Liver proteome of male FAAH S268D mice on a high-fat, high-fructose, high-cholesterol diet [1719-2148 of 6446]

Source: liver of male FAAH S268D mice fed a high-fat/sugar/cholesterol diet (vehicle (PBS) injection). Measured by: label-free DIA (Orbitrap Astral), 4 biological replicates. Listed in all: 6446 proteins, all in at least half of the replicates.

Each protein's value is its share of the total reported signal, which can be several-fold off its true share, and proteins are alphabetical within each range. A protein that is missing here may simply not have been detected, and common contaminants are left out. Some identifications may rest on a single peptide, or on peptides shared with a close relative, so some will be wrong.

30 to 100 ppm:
  Abca6
  Abcb10
  Abcb4
  Abcc6
  Abcf1
  Abcg5
  Acin1
  Acnat1
  Acot8
  Add3
  Adss1
  Afg3l2
  Agpat3
  Ahnak
  Akap1
  Alg5
  Alyref2
  Apoc2
  Aprt
  Asah1
  Atp13a1
  Atp5mc2
  Atp6v1e1
  Aup1
  Banf1
  Bclaf1
  Bet1l
  Bnip1
  C8g
  Ca8
  Cacybp
  Capn1
  Capns1
  Cast
  Ccdc124
  Cd1d1
  Cdk5rap3
  Cfb
  Chd3
  Chil3
  Chmp4b
  Chpt1
  Ckb
  Ckm
  Cobll1
  Col14a1
  Col18a1
  Cops2
  Cops6
  Cops7a
  Cops8
  Coq6
  Coro1c
  Coro7
  Cpne1
  Cpped1
  Crip1
  Cryl1
  Csnk2a1
  Csnk2b
  Ctsc
  Ctsl
  Ctss
  Cuta
  Cxadr
  Cyp3a25
  Cyp4a14
  Dcn
  Dcps
  Derl1
  Des
  Dnajc13
  Dnajc19
  Dok7
  Dtx3l
  Dync1li1
  Ecm1
  Ei24
  Eif4g2
  Eif4g3
  Emc1
  Emc2
  Emc4
  Emilin1
  Eno3
  Erlin2
  Esrp2
  Eva1a
  Fads6
  Fam210a
  Fbxo6
  Fcgrt
  Fdps
  Fubp1
  Gadd45gip1
  Gcn1
  Gdi1
  Gmppa
  Gna11
  Gnai2
  Gnas
  Gnb1
  Gpld1
  Gps1
  Hdgfl2
  Hdhd2
  Hdhd5
  Hexb
  Hmgb2
  Hp1bp3
  Hspb1
  Htra2
  Hypk
  Ifi47
  Ighm
  Ikbkb
  Irf3
  Isca2
  Itih1
  Kgd4
  Larp1
  Larp4
  Ldlr
  Lgr5
  Lipa
  Lmtk3
  Lpp
  Lrg1
  Lsm3
  Lsm6
  Lsm7
  Lyrm4
  Maip1
  Man2b1
  Map2k2
  Mapk15
  Mcts1
  Mrpl17
  Mrpl24
  Mrpl37
  Mrpl43
  Mrps16
  Mrps22
  Mrps26
  Mrps33
  Mrps34
  Mrps5
  Mrps7
  Mrrf
  Mtfp1
  Mthfsl
  Mtx2
  Myo1c
  Naa15
  Nans
  Nap1l1
  Ndufaf4
  Nmral1
  Nop58
  Npepps
  Nsf
  Nudcd2
  Nudt19
  Nudt5
  Nutf2
  Oxsr1
  Pacsin3
  Pafah2
  Pak2
  Parva
  Pdcd4
  Pex5
  Pfdn2
  Pgp
  Phf5a
  Pitrm1
  Pla2g15
  Plaa
  Plbd1
  Plin3
  Pnpt1
  Pol
  Poldip2
  Pon2
  Ppbp
  Ppcs
  Ppp1cb
  Prkar1a
  Proc
  Prpsap2
  Prrc1
  Psmb10
  Psme3
  Ptpn6
  Ptrh2
  Pts
  Puf60
  Pvalb
  Pygb
  Pym1
  Q8VE95 (UPF0598 protein C8orf82 homolog)
  QNG1
  Rab32
  Rab5a
  Rab6a
  Rab9a
  Rabggta
  Raly
  Rbm39
  Rbm47
  Rbp1
  Rcc1
  Rdh16f2
  Rhot1
  Rigi
  Rtn3
  S100a1
  S100a6
  Sat2
  Sbds
  Scd1
  Scfd1
  Sdhd
  Sec61g
  Serpinf2
  Serping1
  Sf1
  Sf3a1
  Sf3a3
  Sfxn5
  Slc25a12
  Slc25a21
  Slc26a1
  Slc29a1
  Slc67a1
  Snap23
  Sntb1
  Soat2
  Spcs2
  Srp14
  Srrm2
  Srsf5
  Ssu72
  Stard5
  Steap4
  Sts
  Stx12
  Surf4
  Syap1
  Taco1
  Taok3
  Tapbp
  Tbcb
  Tbcel
  Tcea1
  Tcerg1
  Tdrd7
  Them4
  Tial1
  Tjp1
  Tm9sf3
  Tm9sf4
  Tmem11
  Tmem33
  Tmod3
  Tmpo
  Tmx1
  Tomm40
  Top1
  Tor1aip1
  Tpd52
  Tpr
  Trappc3
  Tsc22d1
  Tsfm
  Ube2i
  Ubxn1
  Uchl5
  Umps
  Uqcr11
  Vat1
  Vnn1
  Vps35l
  Xpnpep1
  Xpnpep3
  Yars2
  Ykt6
  Zc3h18
  Zc3hav1
  Zmpste24
  Zyx

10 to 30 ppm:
  Actbl2
  Adsl
  Afdn
  Ahcyl2
  Amfr
  Ap3b1
  Apip
  Arhgdib
  Arl3
  Atp1b3
  Atp6v1f
  Atxn2
  Bid
  Bola1
  Bst2
  C8a
  C9
  Casp3
  Ccdc25
  Clmn
  Clpb
  Cnn2
  Cox20
  Crabp2
  Crk
  Csk
  Cwf19l1
  Dap
  Dap3
  Dcaf11
  Ddx6
  Dek
  Dhx15
  Dnah5
  Dpm1
  Dtx1
  Dync1i2
  Ecsit
  Eea1
  Eefsec
  Eif3m
  Epn1
  Ergic1
  Ero1a
  Fcgr2
  Fubp3
  Fxr2
  Gas2
  Gatad2b
  Gba1
  Gch1
  Gspt2
  Hacd2
  Hcfc1
  Herc4
  Hm13
  Hnrnpul1
  Htatip2
  Igbp1
  Ilk
  Itih2
  Kifbp
  Lgals3bp
  Lgmn
  Lmf1
  Lpcat3
  Map3k5
  Mapkbp1
  Mapre3
  Metap1
  Mien1
  Mrpl41
  Mrpl46
  Mrps27
  Mrps28
  Mybbp1a
  Nags
  Ndufaf1
  Nhp2
  Nlrx1
  Nolc1
  Numb
  Oxa1l
  Pabpn1
  Pafah1b1
  Pcmt1
  Pdk1
  Pdk2
  Pex11a
  Pex6
  Pfkfb1
  Phkb
  Phpt1
  Pls1
  Plxnb2
  Ppp1cc
  Ppp1r12a
  Prkaca
  Prpf3
  Prpf8
  Prpsap1
  Rangap1
  Rbpms2
  Rtn4
  S100a10
  Scamp3
  Sec23b
  Sec23ip
  Sepsecs
  Sirt2
  Slc25a45
  Slc6a13
  Slco2b1
  Snrpc
  Snrpg
  Snx6
  Stom
  Stpg2
  Sugt1
  Tbl2
  Tcirg1
  Tdh
  Tex264
  Tha1
  Tjp2
  Tmem135
  Tomm20
  Tpk1
  Txndc15
  Tymp
  Uap1l1
  Ubap2l
  Ube2z
  Ube3a
  Ubqln2
  Ubr4
  Usp24
  Wars1
  Wasf2